**PICALM, Phosphatidylinositol binding clathrin assembly protein in Chlorocebus sabaeus [A0A0D9QUJ2]**

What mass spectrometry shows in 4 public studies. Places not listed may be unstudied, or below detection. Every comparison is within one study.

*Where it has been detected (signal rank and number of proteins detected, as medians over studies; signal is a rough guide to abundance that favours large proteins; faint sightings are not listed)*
Vero E6 cells; #870 of 5100 (2 studies, 750 to 1000)
Vero E6 cells (Chlorocebus sabaeus with Severe acute respiratory syndrome coronavirus 2); #1000 of 4400 (3 studies, 500 to 1200)
COS-7 cells; #1600 of 7900 (1 study)